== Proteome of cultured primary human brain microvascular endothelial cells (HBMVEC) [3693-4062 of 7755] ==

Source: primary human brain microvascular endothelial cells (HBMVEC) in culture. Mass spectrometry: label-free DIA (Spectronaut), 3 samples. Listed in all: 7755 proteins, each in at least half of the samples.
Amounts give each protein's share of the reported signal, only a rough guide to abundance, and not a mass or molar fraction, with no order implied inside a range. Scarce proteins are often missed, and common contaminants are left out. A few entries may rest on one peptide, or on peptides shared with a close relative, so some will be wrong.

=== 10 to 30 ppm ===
Gene name	Protein id	Description
AAMP	Q13685	Angio-associated migratory cell protein
AARSD1	Q9BTE6	Alanyl-tRNA editing protein Aarsd1
AASS	Q9UDR5	Alpha-aminoadipic semialdehyde synthase, mitochondrial
ABHD16A	O95870	Phosphatidylserine lipase ABHD16A
ABT1	Q9ULW3	Activator of basal transcription 1
ACAP2	Q15057	Arf-GAP with coiled-coil, ANK repeat and PH domain-containing protein 2
ACE	P12821	Angiotensin-converting enzyme
ACSF3	Q4G176	Malonate--CoA ligase ACSF3, mitochondrial
ADA	P00813	Adenosine deaminase
ADGRF5	Q8IZF2	Adhesion G protein-coupled receptor F5
ADPGK	Q9BRR6	ADP-dependent glucokinase
AGRN	O00468	Agrin
AKAP8L	Q9ULX6	A-kinase anchor protein 8-like
AKT1	P31749	RAC-alpha serine/threonine-protein kinase
AMDHD2	Q9Y303	N-acetylglucosamine-6-phosphate deacetylase
ANKRD37	Q7Z713	Ankyrin repeat domain-containing protein 37
ANKZF1	Q9H8Y5	tRNA endonuclease ANKZF1
ANLN	Q9NQW6	Anillin
AP4E1	Q9UPM8	AP-4 complex subunit epsilon-1
APIP	Q96GX9	Methylthioribulose-1-phosphate dehydratase
ARL6IP6	Q8N6S5	ADP-ribosylation factor-like protein 6-interacting protein 6
ARMC8	Q8IUR7	Armadillo repeat-containing protein 8
ARPIN	Q7Z6K5	Arpin
ASAP2	O43150	Arf-GAP with SH3 domain, ANK repeat and PH domain-containing protein 2
ATE1	O95260	Arginyl-tRNA--protein transferase 1
AVL9	Q8NBF6	Late secretory pathway protein AVL9 homolog
B4GALT6	Q9UBX8	Beta-1,4-galactosyltransferase 6
B4GALT7	Q9UBV7	Beta-1,4-galactosyltransferase 7
BCL2L1	Q07817	Bcl-2-like protein 1
BCS1L	Q9Y276	Mitochondrial chaperone BCS1
BECN1	Q14457	Beclin-1
BET1	O15155	BET1 homolog
BIN3	Q9NQY0	Bridging integrator 3
BLM	P54132	RecQ-like DNA helicase BLM
BMP2K	Q9NSY1	BMP-2-inducible protein kinase
BPGM	P07738	Bisphosphoglycerate mutase
BPTF	Q12830	Nucleosome-remodeling factor subunit BPTF
BRD4	O60885	Bromodomain-containing protein 4
BRD8	Q9H0E9	Bromodomain-containing protein 8
BRI3	O95415	Membrane protein BRI3
BUD31	P41223	Protein BUD31 homolog
CA13	Q8N1Q1	Carbonic anhydrase 13
CAB39	Q9Y376	Calcium-binding protein 39
CAP2	P40123	Adenylyl cyclase-associated protein 2
CASP6	P55212	Caspase-6
CCDC90B	Q9GZT6	Coiled-coil domain-containing protein 90B, mitochondrial
CCDC93	Q567U6	Coiled-coil domain-containing protein 93
CCND1	P24385	G1/S-specific cyclin-D1
CD274	Q9NZQ7	Programmed cell death 1 ligand 1
CD276	Q5ZPR3	CD276 antigen
CD58	P19256	Lymphocyte function-associated antigen 3
CDC42EP2	O14613	Cdc42 effector protein 2
CDK9	P50750	Cyclin-dependent kinase 9
CDKN1A	P38936	Cyclin-dependent kinase inhibitor 1
CEPT1	Q9Y6K0	Choline/ethanolaminephosphotransferase 1
CERT1	Q9Y5P4	Ceramide transfer protein
CFDP1	Q9UEE9	Craniofacial development protein 1
CHCHD4	Q8N4Q1	Mitochondrial intermembrane space import and assembly protein 40
CMBL	Q96DG6	Carboxymethylenebutenolidase homolog
CMIP	Q8IY22	C-Maf-inducing protein
CMTR1	Q8N1G2	Cap-specific mRNA (nucleoside-2'-O-)-methyltransferase 1
CNOT7	Q9UIV1	CCR4-NOT transcription complex subunit 7
COA4	Q9NYJ1	Cytochrome c oxidase assembly factor 4 homolog, mitochondrial
COL4A1	P02462	Collagen alpha-1(IV) chain
COL5A1	P20908	Collagen alpha-1(V) chain
COMMD5	Q9GZQ3	COMM domain-containing protein 5
CRLF3	Q8IUI8	Cytokine receptor-like factor 3
CRMP1	Q14194	Dihydropyrimidinase-related protein 1
CRYL1	Q9Y2S2	Lambda-crystallin homolog
CRYZL1	O95825	Quinone oxidoreductase-like protein 1
CSNK1E	P49674	Casein kinase I isoform epsilon
CSPG4	Q6UVK1	Chondroitin sulfate proteoglycan 4
CTNNBIP1	Q9NSA3	Beta-catenin-interacting protein 1
CTPS2	Q9NRF8	CTP synthase 2
CWF19L1	Q69YN2	CWF19-like protein 1
CYTH2	Q99418	Cytohesin-2
DBR1	Q9UK59	Lariat debranching enzyme
DBT	P11182	Lipoamide acyltransferase component of branched-chain alpha-keto acid dehydrogenase complex, mitochondrial
DCAF13	Q9NV06	DDB1- and CUL4-associated factor 13
DCAF8	Q5TAQ9	DDB1- and CUL4-associated factor 8
DCUN1D3	Q8IWE4	DCN1-like protein 3
DCUN1D4	Q92564	DCN1-like protein 4
DDX49	Q9Y6V7	Probable ATP-dependent RNA helicase DDX49
DERL2	Q9GZP9	Derlin-2
DERPC	P0CG12	Decreased expression in renal and prostate cancer protein
DGLUCY	Q7Z3D6	D-glutamate cyclase, mitochondrial
DIS3L2	Q8IYB7	DIS3-like exonuclease 2
DMXL2	Q8TDJ6	DmX-like protein 2
DNAAF10	Q96MX6	Dynein axonemal assembly factor 10
DNAJC16	Q9Y2G8	DnaJ homolog subfamily C member 16
DOT1L	Q8TEK3	Histone-lysine N-methyltransferase, H3 lysine-79 specific
DTX3L	Q8TDB6	E3 ubiquitin-protein ligase DTX3L
DUSP12	Q9UNI6	Dual specificity protein phosphatase 12
ECD	O95905	Protein ecdysoneless homolog
ECSIT	Q9BQ95	Evolutionarily conserved signaling intermediate in Toll pathway, mitochondrial
EDC3	Q96F86	Enhancer of mRNA-decapping protein 3
EFR3A	Q14156	Protein EFR3 homolog A
EGLN1	Q9GZT9	Egl nine homolog 1
EMC10	Q5UCC4	ER membrane protein complex subunit 10
EMC6	Q9BV81	ER membrane protein complex subunit 6
EMC8	O43402	ER membrane protein complex subunit 8
EML1	O00423	Echinoderm microtubule-associated protein-like 1
ERAL1	O75616	GTPase Era, mitochondrial
ESF1	Q9H501	ESF1 homolog
EVA1B	Q9NVM1	Protein eva-1 homolog B
EXOC3	O60645	Exocyst complex component 3
EXOC6B	Q9Y2D4	Exocyst complex component 6B
EXOSC5	Q9NQT4	Exosome complex component RRP46
EXT2	Q93063	Exostosin-2
FADD	Q13158	FAS-associated death domain protein
FASTKD1	Q53R41	FAST kinase domain-containing protein 1, mitochondrial
FBXO3	Q9UK99	F-box only protein 3
FCHO2	Q0JRZ9	F-BAR domain only protein 2
FDX1	P10109	Adrenodoxin, mitochondrial
FGD4	Q96M96	FYVE, RhoGEF and PH domain-containing protein 4
FHIP2A	Q5W0V3	FHF complex subunit HOOK interacting protein 2A
FKBP7	Q9Y680	Peptidyl-prolyl cis-trans isomerase FKBP7
FLCN	Q8NFG4	Folliculin
FOCAD	Q5VW36	Focadhesin
FTL	P02792	Ferritin light chain
GALNT13	Q8IUC8	Polypeptide N-acetylgalactosaminyltransferase 13
GCFC2	P16383	Intron Large complex component GCFC2
GEMIN6	Q8WXD5	Gem-associated protein 6
GGA1	Q9UJY5	ADP-ribosylation factor-binding protein GGA1
GGA3	Q9NZ52	ADP-ribosylation factor-binding protein GGA3
GINS4	Q9BRT9	DNA replication complex GINS protein SLD5
GOLGA5	Q8TBA6	Golgin subfamily A member 5
GOLPH3L	Q9H4A5	Golgi phosphoprotein 3-like
GON7	Q9BXV9	EKC/KEOPS complex subunit GON7
GOSR1	O95249	Golgi SNAP receptor complex member 1
GRAMD1C	Q8IYS0	Protein Aster-C
GTF3C1	Q12789	General transcription factor 3C polypeptide 1
GTF3C3	Q9Y5Q9	General transcription factor 3C polypeptide 3
HIF1AN	Q9NWT6	Hypoxia-inducible factor 1-alpha inhibitor
HSD17B7	P56937	3-keto-steroid reductase/17-beta-hydroxysteroid dehydrogenase 7
HTATSF1	O43719	17S U2 SnRNP complex component HTATSF1
HYPK	Q9NX55	Huntingtin-interacting protein K
IDH3G	P51553	Isocitrate dehydrogenase [NAD] subunit gamma, mitochondrial
IFI35	P80217	Interferon-induced 35 kDa protein
IGF2R	P11717	Cation-independent mannose-6-phosphate receptor
IGFBP4	P22692	Insulin-like growth factor-binding protein 4
IKBKE	Q14164	Inhibitor of nuclear factor kappa-B kinase subunit epsilon
ILKAP	Q9H0C8	Integrin-linked kinase-associated serine/threonine phosphatase 2C
INO80	Q9ULG1	Chromatin-remodeling ATPase INO80
INPP5K	Q9BT40	Inositol polyphosphate 5-phosphatase K
INTS2	Q9H0H0	Integrator complex subunit 2
INTS6	Q9UL03	Integrator complex subunit 6
IQGAP2	Q13576	Ras GTPase-activating-like protein IQGAP2
IQGAP3	Q86VI3	Ras GTPase-activating-like protein IQGAP3
ISCU	Q9H1K1	Iron-sulfur cluster assembly enzyme ISCU
ITPRIP	Q8IWB1	Inositol 1,4,5-trisphosphate receptor-interacting protein
KANK3	Q6NY19	KN motif and ankyrin repeat domain-containing protein 3
KIF1B	O60333	Kinesin-like protein KIF1B
KIF23	Q02241	Kinesin-like protein KIF23
LARS2	Q15031	Leucine--tRNA ligase, mitochondrial
LGALS9	O00182	Galectin-9
LGMN	Q99538	Legumain
LIMK1	P53667	LIM domain kinase 1
LIMS3/LIMS4	P0CW19	LIM and senescent cell antigen-like-containing domain protein 3
LLGL1	Q15334	Lethal(2) giant larvae protein homolog 1
LOX	P28300	Protein-lysine 6-oxidase
LRCH3	Q96II8	DISP complex protein LRCH3
LSM14B	Q9BX40	Protein LSM14 homolog B
LYN	P07948	Tyrosine-protein kinase Lyn
MACO1	Q8N5G2	Macoilin
MAFF	Q9ULX9	Transcription factor MafF
MAIP1	Q8WWC4	m-AAA protease-interacting protein 1, mitochondrial
MAN2B1	O00754	Lysosomal alpha-mannosidase
MAP2K4	P45985	Dual specificity mitogen-activated protein kinase kinase 4
MAP2K6	P52564	Dual specificity mitogen-activated protein kinase kinase 6
MAPK9	P45984	Mitogen-activated protein kinase 9
MDC1	Q14676	Mediator of DNA damage checkpoint protein 1
MED1	Q15648	Mediator of RNA polymerase II transcription subunit 1
MED23	Q9ULK4	Mediator of RNA polymerase II transcription subunit 23
METTL1	Q9UBP6	tRNA (guanine-N(7)-)-methyltransferase
METTL16	Q86W50	RNA N(6)-adenosine-methyltransferase METTL16
METTL26	Q96S19	Methyltransferase-like 26
MGARP	Q8TDB4	Protein MGARP
MIB1	Q86YT6	E3 ubiquitin-protein ligase MIB1
MICAL1	Q8TDZ2	[F-actin]-monooxygenase MICAL1
MICAL2	O94851	[F-actin]-monooxygenase MICAL2
MINK1	Q8N4C8	Misshapen-like kinase 1
MINPP1	Q9UNW1	Multiple inositol polyphosphate phosphatase 1
MKRN2	Q9H000	E3 ubiquitin-protein ligase makorin-2
MLH1	P40692	DNA mismatch repair protein Mlh1
MMAB	Q96EY8	Corrinoid adenosyltransferase MMAB
MME	P08473	Neprilysin
MMUT	P22033	Methylmalonyl-CoA mutase, mitochondrial
MOSPD2	Q8NHP6	Motile sperm domain-containing protein 2
MPZL1	O95297	Myelin protein zero-like protein 1
MRPL10	Q7Z7H8	Large ribosomal subunit protein uL10m
MRPL18	Q9H0U6	Large ribosomal subunit protein uL18m
MRPS16	Q9Y3D3	Small ribosomal subunit protein bS16m
MRPS7	Q9Y2R9	Small ribosomal subunit protein uS7m
MTG1	Q9BT17	Mitochondrial ribosome-associated GTPase 1
MYCT1	Q8N699	Myc target protein 1
NAA20	P61599	N-alpha-acetyltransferase 20
NAA35	Q5VZE5	N-alpha-acetyltransferase 35, NatC auxiliary subunit
NADK2	Q4G0N4	NAD kinase 2, mitochondrial
NBEAL2	Q6ZNJ1	Neurobeachin-like protein 2
NCAPG2	Q86XI2	Condensin-2 complex subunit G2
NDFIP2	Q9NV92	NEDD4 family-interacting protein 2
NDUFA6	P56556	NADH dehydrogenase [ubiquinone] 1 alpha subcomplex subunit 6
NDUFAF4	Q9P032	NADH dehydrogenase [ubiquinone] 1 alpha subcomplex assembly factor 4
NDUFB2	O95178	NADH dehydrogenase [ubiquinone] 1 beta subcomplex subunit 2, mitochondrial
NEXN	Q0ZGT2	Nexilin
NFE2L3	Q9Y4A8	Nuclear factor erythroid 2-related factor 3
NHLRC2	Q8NBF2	NHL repeat-containing protein 2
NME3	Q13232	Nucleoside diphosphate kinase 3
NMNAT1	Q9HAN9	Nicotinamide/nicotinic acid mononucleotide adenylyltransferase 1
NOC3L	Q8WTT2	Nucleolar complex protein 3 homolog
NOP53	Q9NZM5	Ribosome biogenesis protein NOP53
NRF1	Q16656	Nuclear respiratory factor 1
NRM	Q8IXM6	Nurim
NT5C3A	Q9H0P0	Cytosolic 5'-nucleotidase 3A
NUBPL	Q8TB37	Iron-sulfur cluster transfer protein NUBPL
NUDT16L1	Q9BRJ7	Tudor-interacting repair regulator protein
NUDT9	Q9BW91	ADP-ribose pyrophosphatase, mitochondrial
NUP188	Q5SRE5	Nucleoporin NUP188
OGFOD1	Q8N543	Prolyl 3-hydroxylase OGFOD1
PAAF1	Q9BRP4	Proteasomal ATPase-associated factor 1
PAM16	Q9Y3D7	Mitochondrial import inner membrane translocase subunit TIM16
PAPOLA	P51003	Poly(A) polymerase alpha
PATL1	Q86TB9	Protein PAT1 homolog 1
PCCB	P05166	Propionyl-CoA carboxylase beta chain, mitochondrial
PCDHGA12	O60330	Protocadherin gamma-A12
PDCL	Q13371	Phosducin-like protein
PDE6D	O43924	Retinal rod rhodopsin-sensitive cGMP 3',5'-cyclic phosphodiesterase subunit delta
PEAR1	Q5VY43	Platelet endothelial aggregation receptor 1
PET100	P0DJ07	Protein PET100 homolog, mitochondrial
PEX11B	O96011	Peroxisomal membrane protein 11B
PEX13	Q92968	Peroxisomal membrane protein PEX13
PGPEP1	Q9NXJ5	Pyroglutamyl-peptidase 1
PHKB	Q93100	Phosphorylase b kinase regulatory subunit beta
PHLDB2	Q86SQ0	Pleckstrin homology-like domain family B member 2
PIGG	Q5H8A4	GPI ethanolamine phosphate transferase 2, catalytic subunit
PIGS	Q96S52	GPI-anchor transamidase component PIGS
PIK3C2B	O00750	Phosphatidylinositol 4-phosphate 3-kinase C2 domain-containing subunit beta
PIK3C3	Q8NEB9	Phosphatidylinositol 3-kinase catalytic subunit type 3
PLEKHM1	Q9Y4G2	Pleckstrin homology domain-containing family M member 1
PLSCR4	Q9NRQ2	Phospholipid scramblase 4
POGLUT1	Q8NBL1	Protein O-glucosyltransferase 1
POLDIP2	Q9Y2S7	Polymerase delta-interacting protein 2
POLR2G	P62487	DNA-directed RNA polymerase II subunit RPB7
POLRMT	O00411	DNA-directed RNA polymerase, mitochondrial
PPDPF	Q9H3Y8	Pancreatic progenitor cell differentiation and proliferation factor
PPIG	Q13427	Peptidyl-prolyl cis-trans isomerase G
PPM1H	Q9ULR3	Protein phosphatase 1H
PPP2R5C	Q13362	Serine/threonine-protein phosphatase 2A 56 kDa regulatory subunit gamma isoform
PPP6C	O00743	Serine/threonine-protein phosphatase 6 catalytic subunit
PPTC7	Q8NI37	Protein phosphatase PTC7 homolog
PRPF38B	Q5VTL8	Pre-mRNA-splicing factor 38B
PRPF39	Q86UA1	Pre-mRNA-processing factor 39
PRPF40B	Q6NWY9	Pre-mRNA-processing factor 40 homolog B
PSMG3	Q9BT73	Proteasome assembly chaperone 3
PTRHD1	Q6GMV3	Putative peptidyl-tRNA hydrolase PTRHD1
PURA	Q00577	Transcriptional activator protein Pur-alpha
PUS10	Q3MIT2	tRNA pseudouridine synthase Pus10
QSOX2	Q6ZRP7	Sulfhydryl oxidase 2
QTRT1	Q9BXR0	Queuine tRNA-ribosyltransferase catalytic subunit 1
R3HDM4	Q96D70	R3H domain-containing protein 4
RABIF	P47224	Guanine nucleotide exchange factor MSS4
RBM45	Q8IUH3	RNA-binding protein 45
RBM5	P52756	RNA-binding protein 5
RBM7	Q9Y580	RNA-binding protein 7
RIN3	Q8TB24	Ras and Rab interactor 3
RIT1	Q92963	GTP-binding protein Rit1
RNF181	Q9P0P0	E3 ubiquitin-protein ligase RNF181
RPF2	Q9H7B2	Ribosome production factor 2 homolog
RPIA	P49247	Ribose-5-phosphate isomerase
RRAGA	Q7L523	Ras-related GTP-binding protein A
RRAGC	Q9HB90	Ras-related GTP-binding protein C
RRP15	Q9Y3B9	RRP15-like protein
RRP7A	Q9Y3A4	Ribosomal RNA-processing protein 7 homolog A
RSF1	Q96T23	Remodeling and spacing factor 1
RSRC1	Q96IZ7	Serine/Arginine-related protein 53
RTL8C/RTL8A	A6ZKI3	Retrotransposon Gag-like protein 8C
SASH1	O94885	SAM and SH3 domain-containing protein 1
SCYL2	Q6P3W7	SCY1-like protein 2
SEC11C	Q9BY50	Signal peptidase complex catalytic subunit SEC11C
SELENOH	Q8IZQ5	Selenoprotein H
SELENOO	Q9BVL4	Protein adenylyltransferase SelO, mitochondrial
SELENOS	Q9BQE4	Selenoprotein S
SFSWAP	Q12872	Splicing factor, suppressor of white-apricot homolog
SH3D19	Q5HYK7	SH3 domain-containing protein 19
SHE	Q5VZ18	SH2 domain-containing adapter protein E
SHMT1	P34896	Serine hydroxymethyltransferase, cytosolic
SIRT2	Q8IXJ6	NAD-dependent protein deacetylase sirtuin-2
SIRT6	Q8N6T7	NAD-dependent protein deacylase sirtuin-6
SLC12A7	Q9Y666	Solute carrier family 12 member 7
SLC26A11	Q86WA9	Sodium-independent sulfate anion transporter
SLC2A3	P11169	Solute carrier family 2, facilitated glucose transporter member 3
SLC30A9	Q6PML9	Proton-coupled zinc antiporter SLC30A9, mitochondrial
SLC9A1	P19634	Sodium/hydrogen exchanger 1
SLFN11	Q7Z7L1	Schlafen family member 11
SLIT1	O75093	Slit homolog 1 protein
SMAD4	Q13485	Mothers against decapentaplegic homolog 4
SMPD4	Q9NXE4	Sphingomyelin phosphodiesterase 4
SNX16	P57768	Sorting nexin-16
SPAG5	Q96R06	Sperm-associated antigen 5
SPRYD4	Q8WW59	SPRY domain-containing protein 4
SRXN1	Q9BYN0	Sulfiredoxin-1
SSNA1	O43805	Microtubule nucleation factor SSNA1
STX2	P32856	Syntaxin-2
STX3	Q13277	Syntaxin-3
STX5	Q13190	Syntaxin-5
STX6	O43752	Syntaxin-6
SUPT4H1	P63272	Transcription elongation factor SPT4
SYAP1	Q96A49	Synapse-associated protein 1
SYNE3	Q6ZMZ3	Nesprin-3
SYS1	Q8N2H4	Protein SYS1 homolog
SYTL4	Q96C24	Synaptotagmin-like protein 4
SZRD1	Q7Z422	SUZ RNA-binding domain-containing
TAB1	Q15750	TGF-beta-activated kinase 1 and MAP3K7-binding protein 1
TACO1	Q9BSH4	Translational activator of cytochrome c oxidase 1
TACSTD2	P09758	Tumor-associated calcium signal transducer 2
TAGLN	Q01995	Transgelin
TANC1	Q9C0D5	Protein TANC1
TBC1D5	Q92609	TBC1 domain family member 5
TBCEL	Q5QJ74	Tubulin-specific chaperone cofactor E-like protein
TBRG4	Q969Z0	FAST kinase domain-containing protein 4
TCEA2	Q15560	Transcription elongation factor A protein 2
TDP1	Q9NUW8	Tyrosyl-DNA phosphodiesterase 1
TEP1	Q99973	Telomerase protein component 1
TES	Q9UGI8	Testin
TFE3	P19532	Transcription factor E3
THADA	Q6YHU6	tRNA (32-2'-O)-methyltransferase regulator THADA
THEM6	Q8WUY1	Protein THEM6
THOC6	Q86W42	THO complex subunit 6
TIMM10	P62072	Mitochondrial import inner membrane translocase subunit Tim10
TIMM23	O14925	Mitochondrial import inner membrane translocase subunit Tim23
TIMM9	Q9Y5J7	Mitochondrial import inner membrane translocase subunit Tim9
TMA16	Q96EY4	Translation machinery-associated protein 16
TMBIM6	P55061	Bax inhibitor 1
TMEM65	Q6PI78	Transmembrane protein 65
TMUB1	Q9BVT8	Transmembrane and ubiquitin-like domain-containing protein 1
TOE1	Q96GM8	Target of EGR1 protein 1
TOR1A	O14656	Torsin-1A
TOR1B	O14657	Torsin-1B
TP53RK	Q96S44	EKC/KEOPS complex subunit TP53RK
TRAM1	Q15629	Translocating chain-associated membrane protein 1
TRIAP1	O43715	TP53-regulated inhibitor of apoptosis 1
TRIM16	O95361	Tripartite motif-containing protein 16
TRIM32	Q13049	E3 ubiquitin-protein ligase TRIM32
TRMT6	Q9UJA5	tRNA (adenine(58)-N(1))-methyltransferase non-catalytic subunit TRM6
TTC39B	Q5VTQ0	Tetratricopeptide repeat protein 39B
TTC4	O95801	Tetratricopeptide repeat protein 4
TULP2	O00295	Tubby-related protein 2
UBA5	Q9GZZ9	Ubiquitin-like modifier-activating enzyme 5
UBE4B	O95155	Ubiquitin conjugation factor E4 B
UBL7	Q96S82	Ubiquitin-like protein 7
UBLCP1	Q8WVY7	Ubiquitin-like domain-containing CTD phosphatase 1
UBXN7	O94888	UBX domain-containing protein 7
UNC93B1	Q9H1C4	Protein unc-93 homolog B1
UQCR10	Q9UDW1	Cytochrome b-c1 complex subunit 9
USP24	Q9UPU5	Ubiquitin carboxyl-terminal hydrolase 24
USP9Y	O00507	Ubiquitin carboxyl-terminal hydrolase 9Y
VAC14	Q08AM6	Protein VAC14 homolog
VPS53	Q5VIR6	Vacuolar protein sorting-associated protein 53 homolog
WASL	O00401	Actin nucleation-promoting factor WASL
WDR26	Q9H7D7	WD repeat-containing protein 26
WDR55	Q9H6Y2	WD repeat-containing protein 55
WWP2	O00308	NEDD4-like E3 ubiquitin-protein ligase WWP2
XPO4	Q9C0E2	Exportin-4
XRN1	Q8IZH2	5'-3' exoribonuclease 1
ZFYVE16	Q7Z3T8	Zinc finger FYVE domain-containing protein 16
ZFYVE21	Q9BQ24	Zinc finger FYVE domain-containing protein 21
ZNF148	Q9UQR1	Zinc finger protein 148
ZNF593	O00488	Zinc finger protein 593
ZNF879	B4DU55	Zinc finger protein 879